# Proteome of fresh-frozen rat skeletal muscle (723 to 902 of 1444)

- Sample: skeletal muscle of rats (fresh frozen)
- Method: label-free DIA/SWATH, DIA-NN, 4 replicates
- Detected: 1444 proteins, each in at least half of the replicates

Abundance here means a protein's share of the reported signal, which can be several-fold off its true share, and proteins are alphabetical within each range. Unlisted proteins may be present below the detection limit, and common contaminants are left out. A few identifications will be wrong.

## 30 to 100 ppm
gene	accession	name
Actn4	Q9QXQ0	Alpha-actinin-4
Actr3	Q4V7C7	Actin-related protein 3
Adprh	Q02589	ADP-ribosylhydrolase ARH1
Anxa1	P07150	Annexin A1
Apeh	P13676	Acylamino-acid-releasing enzyme
Arpc2	P85970	Actin-related protein 2/3 complex subunit 2
Capn1	P97571	Calpain-1 catalytic subunit
Cavin3	Q9Z1H9	Caveolae-associated protein 3
Clic4	Q9Z0W7	Chloride intracellular channel protein 4
Cltb	P08082	Clathrin light chain B
Coq6	Q68FU7	Ubiquinone biosynthesis monooxygenase COQ6, mitochondrial
Cox6a1	P10818	Cytochrome c oxidase subunit 6A1, mitochondrial
Czib	Q498R7	CXXC motif containing zinc binding protein
Ddx39a/Ddx39b	Q5U216	ATP-dependent RNA helicase DDX39A
Eif2s1	P68101	Eukaryotic translation initiation factor 2 subunit 1
Fxr1	Q5XI81	RNA-binding protein FXR1
Gmpr	Q9Z244	GMP reductase 1
Gnas	P63095	Guanine nucleotide-binding protein G(s) subunit alpha isoforms short
Gulo	P10867	L-gulonolactone oxidase
Hnrnpl	F1LQ48	Heterogeneous nuclear ribonucleoprotein L
Hp1bp3	Q6P747	Heterochromatin protein 1-binding protein 3
Itgb1	P49134	Integrin beta-1
Mapre3	Q5XIT1	Microtubule-associated protein RP/EB family member 3
Mobp	Q63327	Myelin-associated oligodendrocyte basic protein
Myh10	Q9JLT0	Myosin-10
Ncl	P13383	Nucleolin
Pdap1	Q62785	28 kDa heat- and acid-stable phosphoprotein
Pdcd6ip	Q9QZA2	Programmed cell death 6-interacting protein
Pdp1	O88483	[Pyruvate dehydrogenase [acetyl-transferring]]-phosphatase 1, mitochondrial
Plxna3	D3ZPX4	Plexin-A3
Psma5	P34064	Proteasome subunit alpha type-5
Psmc2	Q63347	26S proteasome regulatory subunit 7
Psmc4	Q63570	26S proteasome regulatory subunit 6B
Rin1	P97680	Ras and Rab interactor 1
Rpl21	P20280	Large ribosomal subunit protein eL21
Rpn2	P25235	Dolichyl-diphosphooligosaccharide--protein glycosyltransferase subunit 2
Set	Q63945	Protein SET
Tbca	Q6PEC1	Tubulin-specific chaperone A
Timm8a	Q9WVA1	Mitochondrial import inner membrane translocase subunit Tim8 A
Tpp1	Q9EQV6	Tripeptidyl-peptidase 1
Twf1	Q5RJR2	Twinfilin-1
Txnrd1	O89049	Thioredoxin reductase 1, cytoplasmic
Txnrd2	Q9Z0J5	Thioredoxin reductase 2, mitochondrial
Ybx1	P62961	Y-box-binding protein 1
Ywhah	P68511	14-3-3 protein eta

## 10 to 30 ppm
gene	protein id	name
Aars1	P50475	Alanine--tRNA ligase, cytoplasmic
Abhd14b	Q6DGG1	Putative protein-lysine deacylase ABHD14B
Acadsb	P70584	Short/branched chain specific acyl-CoA dehydrogenase, mitochondrial
Acsf2	Q499N5	Medium-chain acyl-CoA ligase ACSF2, mitochondrial
Afm	P36953	Afamin
Akap1	O88884	A-kinase anchor protein 1, mitochondrial
Aldh1a7/Aldh1a1	P13601	Aldehyde dehydrogenase, cytosolic 1
Aoc3	O08590	Amine oxidase [copper-containing] 3
B2m	P07151	Beta-2-microglobulin
Bckdk	Q00972	Branched-chain alpha-ketoacid dehydrogenase kinase
Blvra	P46844	Biliverdin reductase A
Bzw2	Q9WTT7	eIF5-mimic protein 1
Capza1	B2GUZ5	F-actin-capping protein subunit alpha-1
Cdc42bpb	Q7TT49	Serine/threonine-protein kinase MRCK beta
Cdk16	Q63686	Cyclin-dependent kinase 16
Cdv3	Q5XIM5	Protein CDV3 homolog
Clip1	Q9JK25	CAP-Gly domain-containing linker protein 1
Clpb	Q9WTT2	Mitochondrial disaggregase
Cndp2	Q6Q0N1	Cytosolic non-specific dipeptidase
Col2a1	P05539	Collagen alpha-1(II) chain
Copb1	P23514	Coatomer subunit beta
Cops3	Q68FW9	COP9 signalosome complex subunit 3
Cops8	Q6P4Z9	COP9 signalosome complex subunit 8
Crk	Q63768	Adapter molecule crk
Csrp1	P47875	Cysteine and glycine-rich protein 1
Cul5	Q9JJ31	Cullin-5
Cxxc5	Q5XIQ3	CXXC-type zinc finger protein 5
Cyb5r3	P20070	NADH-cytochrome b5 reductase 3
Dars1	P15178	Aspartate--tRNA ligase, cytoplasmic
Dctn2	Q6AYH5	Dynactin subunit 2
Ddx1	Q641Y8	ATP-dependent RNA helicase DDX1
Ddx39b	Q63413	Spliceosome RNA helicase Ddx39b
Dtnb	P84060	Dystrobrevin beta
Eif3a	Q1JU68	Eukaryotic translation initiation factor 3 subunit A
Eif4e	P63074	Eukaryotic translation initiation factor 4E
Eif6	Q3KRD8	Eukaryotic translation initiation factor 6
Epdr1	Q5XII0	Mammalian ependymin-related protein 1
Epm2a	Q91XQ2	Laforin
Erlin2	B5DEH2	Erlin-2
Ezr	P31977	Ezrin
Flot2	Q9Z2S9	Flotillin-2
Fn1	P04937	Fibronectin
Git1	Q9Z272	ARF GTPase-activating protein GIT1
Gnai2	P04897	Guanine nucleotide-binding protein G(i) subunit alpha-2
Gnb4/Gnb1/Gnb2	O35353	Guanine nucleotide-binding protein subunit beta-4
Gpc1	P35053	Glypican-1
Gpx3	P23764	Glutathione peroxidase 3
Gpx4	P36970	Phospholipid hydroperoxide glutathione peroxidase
Hdgf	Q8VHK7	Hepatoma-derived growth factor
Hdhd2	Q6AYR6	Haloacid dehalogenase-like hydrolase domain-containing protein 2
Hmgcl	P97519	Hydroxymethylglutaryl-CoA lyase, mitochondrial
Hnrnpa1	P04256	Heterogeneous nuclear ribonucleoprotein A1
Hnrnpc	G3V9R8	Heterogeneous nuclear ribonucleoprotein C
Hnrnpm	Q62826	Heterogeneous nuclear ribonucleoprotein M
Hsd11b2	P50233	11-beta-hydroxysteroid dehydrogenase type 2
Hsd17b6	O54753	17-beta-hydroxysteroid dehydrogenase type 6
Hsd17b8	Q6MGB5	(3R)-3-hydroxyacyl-CoA dehydrogenase
Itpr3	Q63269	Inositol 1,4,5-trisphosphate-gated calcium channel ITPR3
Kars1	Q5XIM7	Lysine--tRNA ligase
Kif5b	Q2PQA9	Kinesin-1 heavy chain
Lman1	Q62902	Protein ERGIC-53
Lss	P48450	Lanosterol synthase
Lta4h	P30349	Leukotriene A-4 hydrolase
Maoa	P21396	Amine oxidase [flavin-containing] A
Mapk1	P63086	Mitogen-activated protein kinase 1
Mapk15	Q9Z2A6	Mitogen-activated protein kinase 15
Marcks	P30009	Myristoylated alanine-rich C-kinase substrate
Mvp	Q62667	Major vault protein
Myh11	Q63862	Myosin-11
Nenf	Q6IUR5	Neudesin
Nit1	Q7TQ94	Deaminated glutathione amidase
Nmt1	Q8K1Q0	Glycylpeptide N-tetradecanoyltransferase 1
Nol3	Q62881	Nucleolar protein 3
Nudt2	Q6PEC0	Bis(5'-nucleosyl)-tetraphosphatase [asymmetrical]
Opa1	Q2TA68	Dynamin-like GTPase OPA1, mitochondrial
Pafah1b2	O35264	Platelet-activating factor acetylhydrolase IB subunit alpha2
Palld	P0C5E3	Palladin
Pcyox1	Q99ML5	Prenylcysteine oxidase 1
Pepd	Q5I0D7	Xaa-Pro dipeptidase
Pfkfb1	P07953	6-phosphofructo-2-kinase/fructose-2,6-bisphosphatase 1
Pfkfb3/Pfkfb1/Pfkfb4/…	O35552	6-phosphofructo-2-kinase/fructose-2,6-bisphosphatase 3
Plg	Q01177	Plasminogen
Pls3	Q63598	Plastin-3
Pnp	P85973	Purine nucleoside phosphorylase
Ppp5c	P53042	Serine/threonine-protein phosphatase 5
Prep	O70196	Prolyl endopeptidase
Prkag1	P80385	5'-AMP-activated protein kinase subunit gamma-1
Prpf19	Q9JMJ4	Pre-mRNA-processing factor 19
Prps2/Prps1	P09330	Ribose-phosphate pyrophosphokinase 2
Psma3	P18422	Proteasome subunit alpha type-3
Psmb4	P34067	Proteasome subunit beta type-4
Psmb6	P28073	Proteasome subunit beta type-6
Psmc5	P62198	26S proteasome regulatory subunit 8
Psmd1	O88761	26S proteasome non-ATPase regulatory subunit 1
Psmd11	F1LMZ8	26S proteasome non-ATPase regulatory subunit 11
Psmd13	B0BN93	26S proteasome non-ATPase regulatory subunit 13
Psmd2	Q4FZT9	26S proteasome non-ATPase regulatory subunit 2
Q642A4	Q642A4	UPF0598 protein C8orf82 homolog
Rab14	P61107	Ras-related protein Rab-14
Rab18	Q5EB77	Ras-related protein Rab-18
Rab21	Q6AXT5	Ras-related protein Rab-21
Rabggta	Q08602	Geranylgeranyl transferase type-2 subunit alpha
Rars1	P40329	Arginine--tRNA ligase, cytoplasmic
Rpl29	P25886	Large ribosomal subunit protein eL29
Rpn1	P07153	Dolichyl-diphosphooligosaccharide--protein glycosyltransferase subunit 1
S100a4	P05942	Protein S100-A4
S100a8	P50115	Protein S100-A8
Safb	O88453	Scaffold attachment factor B1
Scp2	P11915	Sterol carrier protein 2
Serpina6	P31211	Corticosteroid-binding globulin
Sgta	O70593	Small glutamine-rich tetratricopeptide repeat-containing protein alpha
Sh3kbp1	Q925Q9	SH3 domain-containing kinase-binding protein 1
Srsf2	Q6PDU1	Serine/arginine-rich splicing factor 2
Ssr1	Q7TPJ0	Translocon-associated protein subunit alpha
Stim1	P84903	Stromal interaction molecule 1
Strap	Q5XIG8	Serine-threonine kinase receptor-associated protein
Stx12	G3V7P1	Syntaxin-12
Synj2bp	Q9WVJ4	Synaptojanin-2-binding protein
Tfam	Q91ZW1	Transcription factor A, mitochondrial
Timm44	O35094	Mitochondrial import inner membrane translocase subunit TIM44
Timm9	Q9WV97	Mitochondrial import inner membrane translocase subunit Tim9
Tmem176a	Q4G068	Transmembrane protein 176A
Tmod1	P70567	Tropomodulin-1
Tmpo	Q62733	Lamina-associated polypeptide 2, isoform beta
Tomm20	Q62760	Mitochondrial import receptor subunit TOM20 homolog
Tpp2	Q64560	Tripeptidyl-peptidase 2
Txndc12	Q498E0	Thioredoxin domain-containing protein 12
Ubxn1	Q499N6	UBX domain-containing protein 1
Ufd1	Q9ES53	Ubiquitin recognition factor in ER-associated degradation protein 1
Ufm1	Q5BJP3	Ubiquitin-fold modifier 1
Ugdh	O70199	UDP-glucose 6-dehydrogenase
Uqcc2	B5DFN3	Ubiquinol-cytochrome-c reductase complex assembly factor 2
Vat1	Q3MIE4	Synaptic vesicle membrane protein VAT-1 homolog
Xdh	P22985	Xanthine dehydrogenase/oxidase
Ywhaq	P68255	14-3-3 protein theta